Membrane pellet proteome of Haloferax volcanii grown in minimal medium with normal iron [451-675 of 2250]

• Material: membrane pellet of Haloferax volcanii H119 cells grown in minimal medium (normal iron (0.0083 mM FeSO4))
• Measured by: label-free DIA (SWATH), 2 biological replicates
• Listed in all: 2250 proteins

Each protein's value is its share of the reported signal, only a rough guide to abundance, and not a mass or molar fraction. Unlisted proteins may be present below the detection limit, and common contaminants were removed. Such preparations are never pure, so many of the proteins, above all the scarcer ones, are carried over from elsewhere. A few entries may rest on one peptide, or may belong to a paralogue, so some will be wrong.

rank	gene	accession	protein	amount (ppm)
451	dgoD1	HVO_A0331	D-galactonate dehydratase	360
452	HVO_1240	HVO_1240	DUF7350 domain-containing protein	360
453	proS	HVO_0870	proline--tRNA ligase	360
454	gatB	HVO_0684	aspartyl/glutamyl-tRNA(Asn/Gln) amidotransferase subunit B	350
455	HVO_2861	HVO_2861	Transcriptional regulator	350
456	purL	HVO_1048	phosphoribosylformylglycinamidine synthase subunit PurL	350
457	HVO_1870	HVO_1870	M50 family metalloprotease	350
458	HVO_2622	HVO_2622	probable oxidoreductase (aldo-keto reductase family protein)	350
459	parA2	HVO_B0018	ParA domain protein	350
460	ddh	HVO_1932	D-2-hydroxyacid dehydrogenase (NADP	350
461	HVO_2879	HVO_2879	ornithine cyclodeaminase family protein	350
462	HVO_2381	HVO_2381	LarC family protein	350
463	HVO_2302	HVO_2302	UbiB family protein	350
464	HVO_2345	HVO_2345	flavin-dependent pyridine nucleotide oxidoreductase	350
465	rocF	HVO_1575	arginase	340
466	korB	HVO_0887	oxoglutarate--ferredoxin oxidoreductase beta subunit	340
467	fumC	HVO_2900	fumarate hydratase	340
468	purO	HVO_0011	inosine-5'-monophosphate cyclohydrolase, archaeal-type	340
469	trmB	HVO_2688	TrmB family transcription regulator TrmB	340
470	sph2	HVO_B0118	Smc-like protein Sph2	340
471	HVO_B0055	HVO_B0055	Cobalamin biosynthesis protein	340
472	tatAo	D4GVK4	Sec-independent protein translocase protein TatAo	340
473	rpoF	HVO_2748	DNA-directed RNA polymerase subunit F	340
474	HVO_0773	HVO_0773	probable S-adenosylmethionine-dependent methyltransferase	340
475	dpsA2	HVO_0213	ferritin/Dps domain protein	330
476	gpmI	HVO_2516	phosphoglycerate mutase, 2,3-biphosphateglycerate-independent type	330
477	moxR3	HVO_2168	AAA-type ATPase (MoxR subfamily	330
478	livG5	HVO_A0579	ABC-type transport system ATP-binding protein (probable substrate branched-chain amino acids	330
479	ribK	HVO_0326	riboflavin kinase, CTP-dependent	330
480	hemB	HVO_0087	porphobilinogen synthase	330
481	sppA1	HVO_0881	signal peptide peptidase SppA	330
482	hisH	HVO_0448	imidazole glycerol-phosphate synthase subunit HisH	330
483	HVO_2316	HVO_2316	serpin family protein	330
484	nuoN	HVO_0988	NADH dehydrogenase-like complex subunit N	330
485	alaS1	HVO_0206	alanine--tRNA ligase	330
486	HVO_A0087	HVO_A0087	fumarylacetoacetase family protein	330
487	gcvT	HVO_2404	glycine cleavage system protein T	330
488	HVO_2417	HVO_2417	DUF2150 family protein	330
489	nuoM	HVO_0987	NADH dehydrogenase-like complex subunit M	320
490	dppDF16	HVO_C0074	ABC-type transport system ATP-binding protein (probable substrate dipeptide/oligopeptide	320
491	nadA	HVO_2581	quinolinate synthase A	320
492	pyrH	HVO_1866	uridylate kinase	320
493	HVO_A0627	HVO_A0627	DUF7350 domain-containing protein	320
494	HVO_1009	HVO_1009	probable oxidoreductase (aldo-keto reductase family protein)	320
495	livJ1	HVO_0899	ABC-type transport system periplasmic substrate-binding protein (probable substrate branched-chain amino acids	320
496	hisG	HVO_0161	ATP phosphoribosyltransferase	320
497	HVO_1331	HVO_1331	ArsR family transcription regulator	320
498	HVO_0989	HVO_0989	Uncharacterized protein	320
499	HVO_1150	HVO_1150	IS200-type transposase HfIRS11	320
500	HVO_A0304	HVO_A0304	homolog to thermosome	320
501	HVO_2770	HVO_2770	DUF2342 family protein	320
502	hsp20D	HVO_0766	Hsp20-type molecular chaperone	320
503	HVO_2210	HVO_2210	Lrp/AsnC family transcription regulator	310
504	HVO_0889	HVO_0889	FAD-dependent oxidoreductase	310
505	mrpG	HVO_1063	Mrp-type sodium/proton antiporter system subunit G	310
506	hcpC	HVO_1119	halocyanin	310
507	gcvP1	HVO_2402	glycine cleavage system protein P alpha subunit	310
508	HVO_0302	HVO_0302	DUF373 family protein	310
509	HVO_2890	HVO_2890	DUF649 family protein	310
510	pus10	HVO_1979	tRNA pseudouridine synthase Pus10	310
511	HVO_1680	HVO_1680	UPF0212 family protein	310
512	HVO_A0242	HVO_A0242	Uncharacterized protein	310
513	HVO_B0134	HVO_B0134	ABC-type transport system ATP-binding protein	310
514	hisS	HVO_1854	histidine--tRNA ligase	310
515	HVO_1593	HVO_1593	PAC2 family protein	310
516	corA	HVO_1675	magnesium transport protein CorA	310
517	HVO_1130	HVO_1130	Uncharacterized protein	310
518	HVO_1170	HVO_1170	glycine-rich protein	310
519	sufS2	HVO_A0635	probable cysteine desulfurase	300
520	HVO_1184	HVO_1184	DUF1511 family protein	300
521	carA	HVO_2508	carbamoyl-phosphate synthase (glutamine-hydrolyzing) small subunit	300
522	HVO_0338	HVO_0338	cro/C1 family transcription regulator	300
523	HVO_1550	HVO_1550	thioesterase domain protein	300
524	HVO_0975	HVO_0975	TIGR03663 family protein	300
525	cbiL	HVO_B0061	cobalt-factor-II C20-methyltransferase	300
526	kdgA1	HVO_0950	2-dehydro-3-deoxy-phosphogluconate aldolase, bacterial-type	300
527	HVO_0692	HVO_0692	probable 6-oxopurine nucleoside phosphorylase	300
528	lysA	HVO_1098	diaminopimelate decarboxylase	300
529	dapA	HVO_1101	4-hydroxy-tetrahydrodipicolinate synthase	300
530	ptfB	D4GYE1	PTS system fructose-specific EIIB component	300
531	ilvA1	HVO_0464	threonine ammonia-lyase	300
532	ppc	HVO_2621	phosphoenolpyruvate carboxylase	300
533	aroB	HVO_0792	3-dehydroquinate synthase, type II	300
534	HVO_B0111	HVO_B0111	homolog to mandelate racemase / homolog to muconate lactonizing enzyme	290
535	cat2	HVO_2500	transport protein (probable substrate cationic amino acids	290
536	gdhA3	HVO_B0266	glutamate dehydrogenase (NAD	290
537	ptsI	D4GYE2	Phosphoenolpyruvate-protein phosphotransferase	290
538	sdo1	HVO_1344	ribosome maturation protein Sdo1	290
539	nolA	HVO_2205	arNOG06768 family NADH-binding domain protein	290
540	tif6	HVO_0117	translation initiation factor aIF-6	290
541	trpD2	HVO_2226	probable phosphoribosyltransferase (homolog to anthranilate phosphoribosyltransferase	290
542	cbiH2	HVO_B0057	cobalt-factor-III C17-methyltransferase	290
543	aroC	HVO_1306	chorismate synthase	290
544	rpiA	HVO_0195	ribose-5-phosphate isomerase	290
545	HVO_2164	HVO_2164	ABC-type transport system permease protein	290
546	purQ	HVO_2188	phosphoribosylformylglycinamidine synthase subunit PurQ	290
547	thrC3	HVO_2969	threonine synthase	290
548	apt2	HVO_0334	purine phosphoribosyltransferase (adenine phosphoribosyltransferase, xanthine-guanine phosphoribosyltransferase	290
549	HVO_A0229	HVO_A0229	CBS domain protein	280
550	ndh2	HVO_1413	probable NADH dehydrogenase	280
551	HVO_1187	HVO_1187	START domain protein	280
552	purC	HVO_2193	phosphoribosylaminoimidazole-succinocarboxamide synthase	280
553	glyS	HVO_0054	glycine--tRNA ligase	280
554	rfcA	HVO_0203	replication factor C small subunit	280
555	srp54	Q977V2	Signal recognition particle 54 kDa protein	280
556	HVO_0476	HVO_0476	UCP015877 family protein	280
557	trxB1	HVO_1031	thioredoxin-disulfide reductase	280
558	HVO_0736	HVO_0736	DUF302 family protein	280
559	HVO_2156	HVO_2156	UspA domain protein	280
560	HVO_B0135	HVO_B0135	DUF7847 domain-containing protein	280
561	ptfC	D4GYE5	PTS system fructose-specific EIIC component	280
562	queC	HVO_1716	7-cyano-7-deazaguanine synthase	280
563	HVO_B0115	HVO_B0115	fumarylacetoacetase family protein	280
564	HVO_1673	HVO_1673	Lipoprotein	280
565	cbiX2	HVO_1128	sirohydrochlorin cobaltochelatase	280
566	HVO_3001	HVO_3001	ABC-type transport system permease protein	280
567	HVO_1548	HVO_1548	Lipoprotein	280
568	pmm4	HVO_2989	phosphohexomutase (phosphoglucomutase / phosphomannomutase	280
569	pccA	HVO_2486	propionyl-CoA carboxylase biotin carboxylase component	280
570	trkA1	HVO_1055	TrkA domain protein	280
571	trkA4	HVO_2211	TrkA domain protein	280
572	hmgB	D4GWR6	Hydroxymethylglutaryl-CoA synthase	280
573	dppA10	HVO_B0021	ABC-type transport system periplasmic substrate-binding protein (probable substrate dipeptide/oligopeptide	280
574	HVO_1134	HVO_1134	DUF7527 domain-containing protein	280
575	HVO_1563	HVO_1563	DUF8097 domain-containing protein	280
576	fadA1	HVO_1387	enoyl-CoA hydratase	270
577	HVO_2225	HVO_2225	AstE domain protein	270
578	purM	HVO_1557	phosphoribosylformylglycinamidine cyclo-ligase	270
579	HVO_1072	D4GVR1	HGPRTase-like protein 1	270
580	HVO_B0084	HVO_B0084	DUF336 family protein	270
581	menB	HVO_1465	1,4-dihydroxy-2-naphthoyl-CoA synthase	270
582	tif2b2	HVO_2242	translation initiation factor aIF-2 beta subunit / probable RNA-binding protein	270
583	cdc48a	HVO_2380	AAA-type ATPase (CDC48 subfamily	270
584	tfb5	HVO_1478	transcription initiation factor TFB	270
585	phoU1	HVO_1181	PhoU domain protein	270
586	HVO_0802	HVO_0802	NfeD domain protein	270
587	spt5	HVO_0719	transcription elongation factor Spt5	270
588	qor3	HVO_2467	NADPH:quinone reductase	270
589	HVO_A0619	HVO_A0619	Uncharacterized protein	260
590	tfb6	HVO_0795	transcription initiation factor TFB	260
591	HVO_1692	HVO_1692	probable iron-sulfur protein (4Fe-4S)	260
592	cetZ6	D4GU81	Tubulin-like protein CetZ6	260
593	nosF	HVO_0891	ABC-type transport system ATP-binding protein (probable substrate copper	260
594	psmA2	Q9V2V5	Proteasome subunit alpha 2	260
595	HVO_2239	HVO_2239	UspA domain protein	260
596	mer	HVO_1937	probable 5,10-methylenetetrahydrofolate reductase	260
597	gdhA2	HVO_1453	glutamate dehydrogenase (NADP	260
598	hisF	HVO_1044	imidazole glycerol-phosphate synthase subunit HisF	260
599	lpdA	Q04829	Dihydrolipoyl dehydrogenase	260
600	rbcL	HVO_0970	ribulose-bisphosphate carboxylase	260
601	gyrA	HVO_1573	DNA gyrase subunit A	260
602	HVO_0085	HVO_0085	GlnK-type ammonia transport regulator	260
603	asd	HVO_2487	aspartate-semialdehyde dehydrogenase	260
604	HVO_0953	HVO_0953	DUF304 domain protein	260
605	tif5B	HVO_1963	translation initiation factor aIF-5B (bacterial-type IF2	260
606	HVO_2083	HVO_2083	ABC-type transport system ATP-binding protein (probable substrate macrolides)	250
607	yvoF	HVO_1658	O-acetyltransferase (homolog to galactoside O-acetyltransferase	250
608	HVO_1477	HVO_1477	eDNA utilization nuclease	250
609	HVO_0721	HVO_0721	PHP domain protein	250
610	fba	D4GYE0	Fructose-bisphosphate aldolase class 2	250
611	HVO_2876	HVO_2876	DUF3054 family protein	250
612	HVO_1591	HVO_1591	alpha/beta hydrolase fold protein	250
613	HVO_2011	HVO_2011	Uncharacterized protein	250
614	HVO_1040	HVO_1040	DnaJ domain protein	250
615	HVO_1022	HVO_1022	NamA family oxidoreductase	250
616	HVO_B0352	HVO_B0352	cupin 2 barrel domain protein	250
617	HVO_2650	HVO_2650	FAD-dependent oxidoreductase (homolog to geranylgeranyl reductase)	250
618	HVO_0996	HVO_0996	DUF21/CBS domain protein	250
619	hom2	HVO_0601	homoserine dehydrogenase	240
620	HVO_2662	HVO_2662	glyoxalase domain protein	240
621	HVO_3002	HVO_3002	ABC-type transport system ATP-binding protein	240
622	HVO_1073	HVO_1073	ThiJ/PfpI domain protein	240
623	trxB3	HVO_1123	thioredoxin-disulfide reductase	240
624	hisA	HVO_2988	1-(5-phosphoribosyl)-5-[(5-phosphoribosylamino)methylideneamino] imidazole-4-carboxamide isomerase	240
625	argD	HVO_0043	probable	240
626	ssuB	HVO_1601	ABC-type transport system ATP-binding protein (probable substrate nitrate/sulfonate/bicarbonate	240
627	HVO_1303	HVO_1303	Lrp/AsnC family transcription regulator	240
628	agl10	D4GU63	Low-salt glycan biosynthesis hexosyltransferase Agl10	240
629	HVO_1393	HVO_1393	DUF7513 domain-containing protein	240
630	HVO_1164	HVO_1164	HD family hydrolase	240
631	HVO_2707	HVO_2707	GFO family oxidoreductase	240
632	aroA	HVO_1308	3-phosphoshikimate 1-carboxyvinyltransferase	240
633	HVO_2529	HVO_2529	probable oxidoreductase (short-chain dehydrogenase family)	240
634	HVO_1299	HVO_1299	cro/C1 family transcription regulator	240
635	livM3	HVO_2802	ABC-type transport system permease protein (probable substrate branched-chain amino acids	240
636	HVO_1799	D4GSC3	Digeranylgeranylglycerophospholipid reductase	240
637	HVO_1552	HVO_1552	ArsR family transcription regulator	240
638	suhB2	HVO_A0274	probable inositol-1(or 4)-monophosphatase / fructose-1,6-bisphosphatase, archaeal-type	240
639	purS	HVO_2189	phosphoribosylformylglycinamidine synthase subunit PurS	240
640	HVO_A0631	HVO_A0631	DUF7964 domain-containing protein	240
641	leuD1	HVO_1503	3-isopropylmalate dehydratase small subunit	240
642	tyrS	HVO_0138	tyrosine--tRNA ligase	240
643	proA	HVO_1370	gamma-glutamyl phosphate reductase	240
644	rnr	HVO_0388	ribonuclease R	230
645	gdoA	HVO_A0090	gentisate 1,2-dioxygenase	230
646	HVO_1250	HVO_1250	redoxin domain protein	230
647	HVO_0229	HVO_0229	DUF7847 domain-containing protein	230
648	HVO_1093	HVO_1093	probable S-adenosylmethionine-dependent methyltransferase	230
649	HVO_1927	HVO_1927	DUF389 family protein	230
650	HVO_2858	HVO_2858	Lrp/AsnC family transcription regulator	230
651	trkH2	HVO_1057	Trk-type transport system (probable substrate potassium)	230
652	hadL	HVO_2389	haloacid dehalogenase, type II	230
653	trxB6	HVO_A0472	oxidoreductase (homolog to thioredoxin-disulfide reductase	230
654	HVO_2916	HVO_2916	probable oxidoreductase (short-chain dehydrogenase family)	230
655	gatD	HVO_2511	glutamyl-tRNA(Gln) amidotransferase subunit D	230
656	cas8b	D4GQN5	CRISPR-associated protein Cas8b	230
657	trm112	HVO_1131	methyltransferase activator Trm112	230
658	dhaK	HVO_1546	phosphoenolpyruvate--dihydroxyacetone phosphotransferase subunit DhaK	230
659	HVO_B0248	HVO_B0248	probable oxidoreductase (short-chain dehydrogenase family)	230
660	pfdB	HVO_0651	prefoldin beta subunit	230
661	HVO_1079	HVO_1079	homolog to sulfate adenylyltransferase small subunit	230
662	pepB2	HVO_1829	aminopeptidase (homolog to leucyl aminopeptidase / aminopeptidase T	230
663	maeB2	HVO_2436	malate dehydrogenase (oxaloacetate-decarboxylating	230
664	rps17e	HVO_2475	30S ribosomal protein S17e	230
665	adh1	HVO_2428	alcohol dehydrogenase	230
666	HVO_2322	HVO_2322	YfiH family protein	230
667	HVO_2618	HVO_2618	TrkA-C domain protein	230
668	pchB	HVO_0467	PhoU/TrkA-C domain protein	230
669	HVO_2079	HVO_2079	RND superfamily permease	230
670	rpoL	HVO_1042	DNA-directed RNA polymerase subunit L	230
671	aglM	D4GYH5	UDP-glucose 6-dehydrogenase AglM	220
672	HVO_0508	HVO_0508	Uncharacterized protein	220
673	dhaM	HVO_1544	probable phosphoenolpyruvate-protein phosphoryltransferase	220
674	pheT	HVO_2947	phenylalanine--tRNA ligase beta subunit	220
675	top6B	HVO_1571	DNA topoisomerase 6 subunit B	220